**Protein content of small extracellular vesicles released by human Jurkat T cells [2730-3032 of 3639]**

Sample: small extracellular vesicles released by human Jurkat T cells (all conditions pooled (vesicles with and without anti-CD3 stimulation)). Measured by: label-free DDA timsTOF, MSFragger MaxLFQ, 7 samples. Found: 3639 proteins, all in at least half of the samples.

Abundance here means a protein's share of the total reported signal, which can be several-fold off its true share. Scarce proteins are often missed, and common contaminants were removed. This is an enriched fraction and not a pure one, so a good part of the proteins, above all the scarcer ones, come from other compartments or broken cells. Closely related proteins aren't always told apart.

ST8SIA4 (CMP-N-acetylneuraminate-poly-alpha-2,8-sialyltransferase): 27 ppm, known location: Golgi and secreted; ATE1 (Arginyl-tRNA--protein transferase 1): 27 ppm, known location: nucleus and cytoplasm; GSDMD (Gasdermin-D): 27 ppm, known location: cytoplasm and cytosol; INCENP (Inner centromere protein): 27 ppm, known location: nucleus and chromosome; PCBP3 (Poly(rC)-binding protein 3): 27 ppm, known location: cytoplasm; DDX41 (Probable ATP-dependent RNA helicase DDX41): 27 ppm, known location: nucleus and cytoplasm; NOC4L (Nucleolar complex protein 4 homolog): 27 ppm, known location: nucleus and nucleolus; UFC1 (Ubiquitin-fold modifier-conjugating enzyme 1): 27 ppm; ARID4B (AT-rich interactive domain-containing protein 4B): 27 ppm, known location: nucleus and cytoplasm; RCOR3 (REST corepressor 3): 27 ppm, known location: nucleus; ZDHHC18 (Palmitoyltransferase ZDHHC18): 27 ppm, known location: Golgi; ALKBH5 (RNA demethylase ALKBH5): 26 ppm, known location: nucleus; TRIM56 (E3 ubiquitin-protein ligase TRIM56): 26 ppm, known location: cytoplasm; CWC22 (Pre-mRNA-splicing factor CWC22 homolog): 26 ppm, known location: nucleus; DDT (D-dopachrome decarboxylase): 26 ppm, known location: cytoplasm; BMPR1A (Bone morphogenetic protein receptor type-1A): 26 ppm, known location: cell membrane and cell surface; ARMC6 (Armadillo repeat-containing protein 6): 26 ppm; WASHC4 (WASH complex subunit 4): 26 ppm, known location: early endosome; DAGLB (Diacylglycerol lipase-beta): 26 ppm, known location: cell membrane.
PITHD1 (PITH domain-containing protein 1): 26 ppm, known location: cytoplasm; SWAP70 (Switch-associated protein 70): 26 ppm, known location: cytoplasm and cell membrane; RAC3 (Ras-related C3 botulinum toxin substrate 3): 26 ppm, known location: cytoplasm and endomembrane system; TOM1 (Target of Myb1 membrane trafficking protein): 26 ppm, known location: cytoplasm and endosome membrane; OGA (Protein O-GlcNAcase): 26 ppm, known location: nucleus and cytoplasm; RAB3D (Ras-related protein Rab-3D): 26 ppm, known location: cell membrane; BABAM1 (BRISC and BRCA1-A complex member 1): 26 ppm, known location: cytoplasm and nucleus; ATR (Serine/threonine-protein kinase ATR): 26 ppm, known location: nucleus and chromosome; RNF114 (E3 ubiquitin-protein ligase RNF114): 26 ppm, known location: cytoplasm and nucleus; GAN (Gigaxonin): 26 ppm, known location: cytoplasm and cytoskeleton; SMYD5 (Protein-lysine N-trimethyltransferase SMYD5): 26 ppm, known location: cytoplasm; ARFIP2 (Arfaptin-2): 26 ppm, known location: Golgi; EIF2AK2 (Interferon-induced, double-stranded RNA-activated protein kinase): 26 ppm, known location: cytoplasm and nucleus; LYZ (Lysozyme C): 26 ppm, found in 6 of 7, known location: secreted; VTI1B (Vesicle transport through interaction with t-SNAREs homolog 1B): 26 ppm, known location: early endosome membrane and late endosome membrane; HERC2 (E3 ubiquitin-protein ligase HERC2): 26 ppm, known location: cytoplasm and cytoskeleton; NRF1 (Nuclear respiratory factor 1): 26 ppm, known location: nucleus; PITPNA (Phosphatidylinositol transfer protein alpha isoform): 26 ppm, known location: cytoplasm and nucleus; RIOX1 (Ribosomal oxygenase 1): 26 ppm, known location: nucleus and nucleolus.
CYB5B (Cytochrome b5 type B): 26 ppm, known location: mitochondrion; CEP97 (Centrosomal protein of 97 kDa): 26 ppm, known location: cytoplasm and cytoskeleton; HDAC4 (Histone deacetylase 4): 26 ppm, known location: nucleus and cytoplasm; WDR6 (tRNA (34-2'-O)-methyltransferase regulator WDR6): 26 ppm, known location: cytoplasm; DCAF5 (DDB1- and CUL4-associated factor 5): 26 ppm; AAR2 (Protein AAR2 homolog): 26 ppm; SLA (Src-like-adapter): 26 ppm, known location: cytoplasm and endosome; POP7 (Ribonuclease P protein subunit p20): 26 ppm, known location: nucleus and nucleolus; HEATR3 (HEAT repeat-containing protein 3): 26 ppm; NUP62 (Nuclear pore glycoprotein p62): 26 ppm, known location: nucleus and nuclear pore complex; GRK5 (G protein-coupled receptor kinase 5): 26 ppm, known location: cytoplasm and nucleus; TAF15 (TATA-binding protein-associated factor 2N): 26 ppm, known location: nucleus and cytoplasm; GLE1 (mRNA export factor GLE1): 26 ppm, known location: nucleus and cytoplasm; PPM1B (Protein phosphatase 1B): 26 ppm, known location: cytoplasm and cytosol; ATP11B (Phospholipid-transporting ATPase IF): 26 ppm, known location: recycling endosome membrane and early endosome; CLPB (Mitochondrial disaggregase): 26 ppm, known location: mitochondrion; CMTR1 (Cap-specific mRNA (nucleoside-2'-O-)-methyltransferase 1): 26 ppm, known location: nucleus; TMED4 (Transmembrane emp24 domain-containing protein 4): 25 ppm, known location: endoplasmic reticulum; CTNNA2 (Catenin alpha-2): 25 ppm, known location: cell membrane and cytoplasm.
ATG16L1 (Autophagy-related protein 16-1): 25 ppm, known location: cytoplasm and preautophagosomal structure membrane; MAP3K2 (Mitogen-activated protein kinase kinase kinase 2): 25 ppm, known location: cytoplasm and nucleus; PATL1 (Protein PAT1 homolog 1): 25 ppm, known location: cytoplasm and p-body; HIP1R (Huntingtin-interacting protein 1-related protein): 25 ppm, known location: cytoplasm and perinuclear region; GLA (Alpha-galactosidase A): 25 ppm, known location: lysosome; MDN1 (Midasin): 25 ppm, known location: nucleus and nucleolus; RFC2 (Replication factor C subunit 2): 25 ppm, known location: nucleus; USP15 (Ubiquitin carboxyl-terminal hydrolase 15): 25 ppm, known location: cytoplasm and nucleus; LIG3 (DNA ligase 3): 25 ppm, known location: mitochondrion and nucleus; ST3GAL1 (CMP-N-acetylneuraminate-beta-galactosamide-alpha-2,3-sialyltransferase 1): 25 ppm, known location: Golgi and secreted; HDAC6 (Protein deacetylase HDAC6): 25 ppm, known location: cytoplasm and cytoskeleton; COASY (Bifunctional coenzyme A synthase): 25 ppm, known location: cytoplasm and mitochondrion; PCK2 (Phosphoenolpyruvate carboxykinase [GTP], mitochondrial): 25 ppm, known location: mitochondrion; TPMT (Thiopurine S-methyltransferase): 25 ppm, known location: cytoplasm; NOTCH2 (Neurogenic locus notch homolog protein 2): 25 ppm, known location: cell membrane and nucleus; GSS (Glutathione synthetase): 25 ppm; UBE2Z (Ubiquitin-conjugating enzyme E2 Z): 25 ppm, known location: cytoplasm and nucleus; PEF1 (Peflin): 25 ppm, known location: cytoplasm and endoplasmic reticulum; STX6 (Syntaxin-6): 25 ppm, known location: Golgi and recycling endosome membrane.
KPTN (KICSTOR complex protein kaptin): 25 ppm, known location: lysosome and cell projection; PLPP1 (Phospholipid phosphatase 1): 25 ppm, known location: cell membrane and apical cell membrane; ZFAND2B (AN1-type zinc finger protein 2B): 25 ppm, known location: endoplasmic reticulum; KBTBD4 (Kelch repeat and BTB domain-containing protein 4): 25 ppm; NME7 (Nucleoside diphosphate kinase homolog 7): 25 ppm, known location: cytoplasm and cytoskeleton; GJC1 (Gap junction gamma-1 protein): 25 ppm, known location: cell membrane and cell junction; OGN (Mimecan): 25 ppm, known location: secreted and extracellular space; INPP5B (Type II inositol 1,4,5-trisphosphate 5-phosphatase): 25 ppm, known location: cytoplasm and cytosol; VCL (Vinculin): 25 ppm, known location: cell membrane and cell junction; COG5 (Conserved oligomeric Golgi complex subunit 5): 25 ppm, known location: cytoplasm and cytosol; THG1L (Probable tRNA(His) guanylyltransferase): 25 ppm, known location: cytoplasm and mitochondrion; ASF1B (Histone chaperone ASF1B): 25 ppm, known location: nucleus and cytoplasm; FAM3C (Protein FAM3C): 25 ppm, known location: secreted and cytoplasmic vesicle; LAMTOR3 (Ragulator complex protein LAMTOR3): 25 ppm, known location: late endosome membrane; UTP15 (U3 small nucleolar RNA-associated protein 15 homolog): 25 ppm, known location: nucleus and nucleolus; MTMR6 (Phosphatidylinositol-3,5-bisphosphate 3-phosphatase MTMR6): 25 ppm, known location: cytoplasm and endoplasmic reticulum; PSMF1 (Proteasome inhibitor PI31 subunit): 25 ppm, known location: cytoplasm and endoplasmic reticulum; TXNDC17 (Thioredoxin domain-containing protein 17): 25 ppm, known location: cytoplasm; MBNL2 (Muscleblind-like protein 2): 25 ppm, known location: nucleus and cytoplasm.
TAF8 (Transcription initiation factor TFIID subunit 8): 25 ppm, known location: nucleus and cytoplasm; NBN (Nibrin): 25 ppm, known location: nucleus and chromosome; ARAP1 (Arf-GAP with Rho-GAP domain, ANK repeat and PH domain-containing protein 1): 24 ppm, known location: cytoplasm and Golgi; ZWILCH (Protein zwilch homolog): 24 ppm, known location: chromosome and centromere; MYO9B (Unconventional myosin-IXb): 24 ppm, known location: cytoplasm and cell cortex; COPZ1 (Coatomer subunit zeta-1): 24 ppm, known location: cytoplasm and Golgi; SNAP29 (Synaptosomal-associated protein 29): 24 ppm, known location: cytoplasm and Golgi; KTN1 (Kinectin): 24 ppm, known location: endoplasmic reticulum; UFD1 (Ubiquitin recognition factor in ER-associated degradation protein 1): 24 ppm, known location: nucleus and cytoplasm; ARFGAP2 (ADP-ribosylation factor GTPase-activating protein 2): 24 ppm, known location: cytoplasm and Golgi; NEU3 (Sialidase-3): 24 ppm, known location: cell membrane and membrane; POLR3D (DNA-directed RNA polymerase III subunit RPC4): 24 ppm, known location: nucleus; CNNM4 (Metal transporter CNNM4): 24 ppm, known location: cell membrane; UTP18 (U3 small nucleolar RNA-associated protein 18 homolog): 24 ppm, known location: nucleus and nucleolus; SLC29A2 (Equilibrative nucleoside transporter 2): 24 ppm, known location: apical cell membrane and basolateral cell membrane; MAP3K20 (Mitogen-activated protein kinase kinase kinase 20): 24 ppm, known location: cytoplasm and nucleus; ARHGAP9 (Rho GTPase-activating protein 9): 24 ppm; TRIM65 (E3 ubiquitin-protein ligase TRIM65): 24 ppm, known location: cytoplasm; ANKMY2 (Ankyrin repeat and MYND domain-containing protein 2): 24 ppm, found in 5 of 7, known location: cell projection and cilium.
KLC2 (Kinesin light chain 2): 24 ppm, known location: cytoplasm and cytoskeleton; MON1B (Vacuolar fusion protein MON1 homolog B): 24 ppm; TRA (T cell receptor alpha chain MC.7.G5): 24 ppm, known location: cell membrane; ATRN (Attractin): 24 ppm, known location: cell membrane and secreted; CD6 (T-cell differentiation antigen CD6): 24 ppm, known location: cell membrane and secreted; FAM111A (Serine protease FAM111A): 24 ppm, known location: nucleus and chromosome; AIDA (Axin interactor, dorsalization-associated protein): 24 ppm; PRAF2 (PRA1 family protein 2): 24 ppm, known location: endosome membrane; MYO5A (Unconventional myosin-Va): 24 ppm; SLC52A2 (Solute carrier family 52, riboflavin transporter, member 2): 24 ppm, known location: cell membrane; BAIAP2 (BAR/IMD domain-containing adapter protein 2): 24 ppm, known location: cytoplasm and membrane; RASGRP2 (RAS guanyl-releasing protein 2): 24 ppm, known location: cytoplasm and cytosol; UBR5 (E3 ubiquitin-protein ligase UBR5): 24 ppm, known location: nucleus and cytoplasm; ZMIZ2 (Zinc finger MIZ domain-containing protein 2): 24 ppm, known location: nucleus; TTI1 (TELO2-interacting protein 1 homolog): 24 ppm, known location: cytoplasm; MGRN1 (E3 ubiquitin-protein ligase MGRN1): 24 ppm, known location: early endosome and cytoplasm; VPS52 (Vacuolar protein sorting-associated protein 52 homolog): 24 ppm, known location: Golgi and endosome membrane; ZCCHC3 (Zinc finger CCHC domain-containing protein 3): 24 ppm, known location: cytoplasm; DNAJB6 (DnaJ homolog subfamily B member 6): 24 ppm, known location: cytoplasm and perinuclear region.
CD37 (Leukocyte antigen CD37): 24 ppm, known location: cell membrane; AKR1B15 (Aldo-keto reductase family 1 member B15): 24 ppm, known location: mitochondrion and cytoplasm; NISCH (Nischarin): 24 ppm, known location: cell membrane and cytoplasm; GINS2 (DNA replication complex GINS protein PSF2): 24 ppm, known location: nucleus and chromosome; PCM1 (Pericentriolar material 1 protein): 24 ppm, known location: cytoplasm and cytoskeleton; ENOPH1 (Enolase-phosphatase E1): 24 ppm, known location: cytoplasm and nucleus; CD84 (SLAM family member 5): 24 ppm, known location: cell membrane; TBC1D5 (TBC1 domain family member 5): 23 ppm, known location: endosome membrane and cytoplasmic vesicle; HAUS8 (HAUS augmin-like complex subunit 8): 23 ppm, known location: cytoplasm and cytoskeleton; COG2 (Conserved oligomeric Golgi complex subunit 2): 23 ppm, known location: Golgi; NCAPG2 (Condensin-2 complex subunit G2): 23 ppm, known location: nucleus; ABHD10 (Palmitoyl-protein thioesterase ABHD10, mitochondrial): 23 ppm, known location: mitochondrion; KIF2C (Kinesin-like protein KIF2C): 23 ppm, known location: cytoplasm and cytoskeleton; TGFBR2 (TGF-beta receptor type-2): 23 ppm, known location: cell membrane and membrane raft; SACM1L (Phosphatidylinositol-3-phosphatase SAC1): 23 ppm, known location: endoplasmic reticulum and Golgi; EPHB2 (Ephrin type-B receptor 2): 23 ppm, known location: cell membrane and cell projection; UBXN1 (UBX domain-containing protein 1): 23 ppm, known location: cytoplasm; NAXD (ATP-dependent (S)-NAD(P)H-hydrate dehydratase): 23 ppm, known location: mitochondrion; RGS14 (Regulator of G-protein signaling 14): 23 ppm, known location: nucleus and pml body.
SHKBP1 (SH3KBP1-binding protein 1): 23 ppm, known location: lysosome; THUMPD1 (THUMP domain-containing protein 1): 23 ppm; RBM4 (RNA-binding protein 4): 23 ppm, known location: nucleus and nucleolus; CBLB (E3 ubiquitin-protein ligase CBL-B): 23 ppm, known location: cytoplasm; SIRT6 (NAD-dependent protein deacylase sirtuin-6): 23 ppm, known location: nucleus and chromosome; ACADM (Medium-chain specific acyl-CoA dehydrogenase, mitochondrial): 23 ppm, known location: mitochondrion; CPD (Carboxypeptidase D): 23 ppm, known location: cell membrane; KIAA0319L (Dyslexia-associated protein KIAA0319-like protein): 23 ppm, known location: cytoplasmic granule membrane and Golgi; SYNGR1 (Synaptogyrin-1): 23 ppm, known location: cytoplasmic vesicle and secretory vesicle; UCKL1 (Uridine-cytidine kinase-like 1): 23 ppm, known location: cytoplasm and nucleus; ZNF330 (Zinc finger protein 330): 23 ppm, known location: nucleus and nucleolus; SH3BGRL (Adapter SH3BGRL): 23 ppm, known location: cytoplasm and cytosol; URI1 (Unconventional prefoldin RPB5 interactor 1): 23 ppm, known location: nucleus and cytoplasm; FMR1 (Fragile X messenger ribonucleoprotein 1): 23 ppm, known location: cytoplasm and cytoplasmic ribonucleoprotein granule; PMPCB (Mitochondrial-processing peptidase subunit beta): 23 ppm, known location: mitochondrion; ARRB1 (Beta-arrestin-1): 23 ppm, known location: cytoplasm and nucleus; ACYP1 (Acylphosphatase-1): 23 ppm; RER1 (Protein RER1): 23 ppm, known location: Golgi; EVA1B (Protein eva-1 homolog B): 23 ppm, known location: membrane.
ENGASE (Cytosolic endo-beta-N-acetylglucosaminidase): 23 ppm, known location: cytoplasm and cytosol; COG4 (Conserved oligomeric Golgi complex subunit 4): 23 ppm, known location: cytoplasm and cytosol; RAB43 (Ras-related protein Rab-43): 23 ppm, known location: cytoplasmic vesicle and phagosome; BMI1 (Polycomb complex protein BMI-1): 23 ppm, known location: nucleus and cytoplasm; GLUD1 (Glutamate dehydrogenase 1, mitochondrial): 23 ppm, known location: mitochondrion and endoplasmic reticulum; BPTF (Nucleosome-remodeling factor subunit BPTF): 23 ppm, known location: cytoplasm and nucleus; LAGE3 (EKC/KEOPS complex subunit LAGE3): 23 ppm, known location: cytoplasm and nucleus; SLTM (SAFB-like transcription modulator): 23 ppm, known location: nucleus; MAP2K6 (Dual specificity mitogen-activated protein kinase kinase 6): 23 ppm, known location: nucleus and cytoplasm; NECAP2 (Adaptin ear-binding coat-associated protein 2): 23 ppm, known location: cytoplasmic vesicle and clathrin-coated vesicle membrane; METTL3 (N(6)-adenosine-methyltransferase catalytic subunit METTL3): 23 ppm, known location: nucleus and cytoplasm; SMG9 (Nonsense-mediated mRNA decay factor SMG9): 23 ppm; CDK17 (Cyclin-dependent kinase 17): 23 ppm; TNPO2 (Transportin-2): 23 ppm, known location: cytoplasm and nucleus; GTF3C5 (General transcription factor 3C polypeptide 5): 23 ppm, known location: nucleus; LZTFL1 (Leucine zipper transcription factor-like protein 1): 23 ppm, known location: cytoplasm; RIPK1 (Receptor-interacting serine/threonine-protein kinase 1): 23 ppm, known location: cytoplasm and cell membrane; BRI3BP (BRI3-binding protein): 23 ppm, known location: mitochondrion; YTHDC1 (YTH domain-containing protein 1): 23 ppm, known location: nucleus.
DYNC1LI2 (Cytoplasmic dynein 1 light intermediate chain 2): 23 ppm, known location: cytoplasm and cytoskeleton; FBXO38 (F-box only protein 38): 23 ppm, known location: cytoplasm and cytosol; IDH3A (Isocitrate dehydrogenase [NAD] subunit alpha, mitochondrial): 22 ppm, found in 6 of 7, known location: mitochondrion; MAD2L1 (Mitotic spindle assembly checkpoint protein MAD2A): 22 ppm, known location: nucleus and chromosome; ERI1 (3'-5' exoribonuclease 1): 22 ppm, known location: cytoplasm and nucleus; STX8 (Syntaxin-8): 22 ppm, known location: membrane; CCDC97 (Coiled-coil domain-containing protein 97): 22 ppm, known location: nucleus; TPRKB (EKC/KEOPS complex subunit TPRKB): 22 ppm, known location: cytoplasm and cytosol; PTGER4 (Prostaglandin E2 receptor EP4 subtype): 22 ppm, known location: cell membrane; LRRC1 (Leucine-rich repeat-containing protein 1): 22 ppm, known location: cytoplasm and membrane; TOE1 (Target of EGR1 protein 1): 22 ppm, known location: nucleus and nucleolus; TBCC (Tubulin-specific chaperone C): 22 ppm, found in 6 of 7, known location: cytoplasm; KBTBD2 (Kelch repeat and BTB domain-containing protein 2): 22 ppm; SMC5 (Structural maintenance of chromosomes protein 5): 22 ppm, known location: nucleus and chromosome; NAA16 (N-alpha-acetyltransferase 16, NatA auxiliary subunit): 22 ppm; USP3 (Ubiquitin carboxyl-terminal hydrolase 3): 22 ppm, known location: nucleus and cytoplasm; TMEM9B (Transmembrane protein 9B): 22 ppm, known location: lysosome and early endosome membrane; FAM169A (Soluble lamin-associated protein of 75 kDa): 22 ppm, known location: nucleus; RNF2 (E3 ubiquitin-protein ligase RING2): 22 ppm, known location: nucleus and cytoplasm.
TBC1D13 (TBC1 domain family member 13): 22 ppm, known location: membrane and cytoplasm; CCNB2 (G2/mitotic-specific cyclin-B2): 22 ppm; PPP3CC (Serine/threonine-protein phosphatase 2B catalytic subunit gamma isoform): 22 ppm, known location: mitochondrion; TRAF4 (TNF receptor-associated factor 4): 22 ppm, known location: cytoplasm and nucleus; SPPL2B (Signal peptide peptidase-like 2B): 22 ppm, known location: cell membrane and Golgi; RAP1GAP (Rap1 GTPase-activating protein 1): 22 ppm, known location: Golgi; AKAP8L (A-kinase anchor protein 8-like): 22 ppm, known location: nucleus and pml body; TTI2 (TELO2-interacting protein 2): 22 ppm; DIS3L2 (DIS3-like exonuclease 2): 22 ppm, known location: cytoplasm and p-body; RAPGEF6 (Rap guanine nucleotide exchange factor 6): 22 ppm, known location: cytoplasm and cell membrane; C4A (Complement C4-A): 22 ppm, known location: secreted and synapse; RAD21 (Double-strand-break repair protein rad21 homolog): 22 ppm, known location: nucleus and chromosome; CHAMP1 (Chromosome alignment-maintaining phosphoprotein 1): 22 ppm, known location: nucleus and chromosome; IPO13 (Importin-13): 22 ppm, known location: cytoplasm and nucleus; NIFK (MKI67 FHA domain-interacting nucleolar phosphoprotein): 22 ppm, known location: nucleus and nucleolus; LMBRD2 (G-protein coupled receptor-associated protein LMBRD2): 22 ppm, known location: cell membrane; PWP2 (Periodic tryptophan protein 2 homolog): 22 ppm, known location: nucleus and nucleolus; ARHGAP35 (Rho GTPase-activating protein 35): 22 ppm, known location: cytoplasm and cytoskeleton; FUBP3 (Far upstream element-binding protein 3): 22 ppm, known location: nucleus.
PLXND1 (Plexin-D1): 22 ppm, known location: cell membrane and cell projection; NUP214 (Nuclear pore complex protein Nup214): 22 ppm, known location: nucleus and nuclear pore complex; QSOX1 (Sulfhydryl oxidase 1): 22 ppm, known location: Golgi and secreted; PICALM (Phosphatidylinositol-binding clathrin assembly protein): 22 ppm, known location: cell membrane and membrane; PGM2 (Phosphopentomutase): 22 ppm, known location: cytoplasm and cytosol; CASP6 (Caspase-6): 21 ppm, known location: cytoplasm and nucleus; MICALL1 (MICAL-like protein 1): 21 ppm, known location: recycling endosome membrane and late endosome membrane; GSTA1 (Glutathione S-transferase A1): 21 ppm, known location: cytoplasm; ZNRF1 (E3 ubiquitin-protein ligase ZNRF1): 21 ppm, known location: endosome and lysosome; PYROXD1 (Pyridine nucleotide-disulfide oxidoreductase domain-containing protein 1): 21 ppm, known location: nucleus and cytoplasm; PPAN (Suppressor of SWI4 1 homolog): 21 ppm, known location: nucleus and nucleolus; TRMT13 (tRNA:m(4)X modification enzyme TRM13 homolog): 21 ppm; NCK2 (Cytoplasmic protein NCK2): 21 ppm, known location: cytoplasm and endoplasmic reticulum; GNPDA1 (Glucosamine-6-phosphate deaminase 1): 21 ppm, known location: cytoplasm; RASSF5 (Ras association domain-containing protein 5): 21 ppm, known location: cytoplasm and cytoskeleton; IDH3B (Isocitrate dehydrogenase [NAD] subunit beta, mitochondrial): 21 ppm, known location: mitochondrion; MPP2 (MAGUK p55 subfamily member 2): 21 ppm, known location: cytoplasm and cytoskeleton; CAT (Catalase): 21 ppm, known location: peroxisome; FCHSD2 (F-BAR and double SH3 domains protein 2): 21 ppm, known location: cytoplasm and cell junction.
UBXN6 (UBX domain-containing protein 6): 21 ppm, known location: cytoplasm and cytosol; PCIF1 (mRNA (2'-O-methyladenosine-N(6)-)-methyltransferase): 21 ppm, known location: nucleus; ZMYND11 (Zinc finger MYND domain-containing protein 11): 21 ppm, known location: nucleus and chromosome; RPAP3 (RNA polymerase II-associated protein 3): 21 ppm; ARHGEF39 (Rho guanine nucleotide exchange factor 39): 21 ppm, known location: cell membrane; SNAPIN (SNARE-associated protein Snapin): 21 ppm, known location: membrane and cytoplasm; ACVR1B (Activin receptor type-1B): 21 ppm, known location: cell membrane; CANT1 (Soluble calcium-activated nucleotidase 1): 21 ppm, known location: endoplasmic reticulum and Golgi; DPF2 (Zinc finger protein ubi-d4): 21 ppm, known location: nucleus and cytoplasm; RPTOR (Regulatory-associated protein of mTOR): 21 ppm, known location: lysosome and cytoplasm; MED15 (Mediator of RNA polymerase II transcription subunit 15): 21 ppm, known location: cytoplasm and nucleus; RALGAPA1 (Ral GTPase-activating protein subunit alpha-1): 21 ppm, known location: cytoplasm and nucleus; C11orf98 (Uncharacterized protein C11orf98): 21 ppm; HEATR6 (HEAT repeat-containing protein 6): 21 ppm; CCNH (Cyclin-H): 21 ppm, known location: nucleus; GTF3C1 (General transcription factor 3C polypeptide 1): 21 ppm, known location: nucleus; SLC35E1 (Solute carrier family 35 member E1): 21 ppm, known location: membrane; RIF1 (Telomere-associated protein RIF1): 21 ppm, known location: nucleus and chromosome; VIM (Vimentin): 21 ppm, known location: cytoplasm and cytoskeleton.
NCKIPSD (NCK-interacting protein with SH3 domain): 21 ppm, known location: nucleus; ORC2 (Origin recognition complex subunit 2): 21 ppm, known location: nucleus; FCSK (L-fucose kinase): 21 ppm; PDCL (Phosducin-like protein): 21 ppm, known location: cell projection and cilium; DDI2 (Protein DDI1 homolog 2): 21 ppm, known location: cytoplasm and cytosol; FANCD2 (Fanconi anemia group D2 protein): 21 ppm, known location: nucleus; TLNRD1 (Talin rod domain-containing protein 1): 21 ppm; VIPAS39 (Spermatogenesis-defective protein 39 homolog): 21 ppm, known location: cytoplasm and cytoplasmic vesicle; UBLCP1 (Ubiquitin-like domain-containing CTD phosphatase 1): 21 ppm, known location: nucleus; STAT5B (Signal transducer and activator of transcription 5B): 21 ppm, known location: cytoplasm and nucleus; RECK (Reversion-inducing cysteine-rich protein with Kazal motifs): 21 ppm, known location: cell membrane; KIF14 (Kinesin-like protein KIF14): 21 ppm, known location: nucleus and cytoplasm; TCERG1 (Transcription elongation regulator 1): 21 ppm, known location: nucleus; SIPA1 (Signal-induced proliferation-associated protein 1): 21 ppm, known location: nucleus and cytoplasm; SLC43A1 (Large neutral amino acids transporter small subunit 3): 21 ppm, known location: cell membrane and apical cell membrane; MARK3 (MAP/microtubule affinity-regulating kinase 3): 21 ppm, known location: cell membrane and cell projection; ANKH (Mineralization regulator ANKH): 21 ppm, known location: cell membrane; TCEA1 (Transcription elongation factor A protein 1): 20 ppm, known location: nucleus; MAP1LC3B2 (Microtubule-associated protein 1 light chain 3 beta 2): 20 ppm, known location: cytoplasmic vesicle and autophagosome membrane.
MED30 (Mediator of RNA polymerase II transcription subunit 30): 20 ppm, known location: nucleus; MCRS1 (Microspherule protein 1): 20 ppm, known location: nucleus and nucleolus; WDR43 (WD repeat-containing protein 43): 20 ppm, known location: nucleus and nucleolus; DICER1 (Endoribonuclease Dicer): 20 ppm, known location: cytoplasm and perinuclear region; GLRX (Glutaredoxin-1): 20 ppm, known location: cytoplasm; PPP4R1 (Serine/threonine-protein phosphatase 4 regulatory subunit 1): 20 ppm; EPN1 (Epsin-1): 20 ppm, known location: cytoplasm and cell membrane; ELMO2 (Engulfment and cell motility protein 2): 20 ppm, known location: cytoplasm and cytosol; CREBBP (CREB-binding protein): 20 ppm, known location: cytoplasm and nucleus; IARS2 (Isoleucine--tRNA ligase, mitochondrial): 20 ppm, known location: mitochondrion; RAB3GAP1 (Rab3 GTPase-activating protein catalytic subunit): 20 ppm, known location: cytoplasm and endoplasmic reticulum; MED8 (Mediator of RNA polymerase II transcription subunit 8): 20 ppm, known location: nucleus; NMD3 (60S ribosomal export protein NMD3): 20 ppm, known location: cytoplasm and nucleus; DTWD2 (tRNA-uridine aminocarboxypropyltransferase 2): 20 ppm, known location: cytoplasm and nucleus; UBE2S (Ubiquitin-conjugating enzyme E2 S): 20 ppm; PARP12 (Protein mono-ADP-ribosyltransferase PARP12): 20 ppm, known location: nucleus and Golgi; UNC119 (Protein unc-119 homolog A): 20 ppm, known location: cytoplasm and cytoskeleton; CNOT2 (CCR4-NOT transcription complex subunit 2): 20 ppm, known location: cytoplasm and nucleus.